**Chlorocebus sabaeus TSC22D1 TSC22 domain family member 1 [A0A0D9RYW2]**

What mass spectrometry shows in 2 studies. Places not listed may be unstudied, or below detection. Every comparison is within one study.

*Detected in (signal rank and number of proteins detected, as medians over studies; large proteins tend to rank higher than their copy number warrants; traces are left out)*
  Vero E6 cells | no. 3200 of 6100 (1 study)
  Vero E6 cells (Chlorocebus sabaeus with Severe acute respiratory syndrome coronavirus 2) | no. 3400 of 6100 (1 study)
  COS-7 cells | no. 5400 of 7900 (1 study)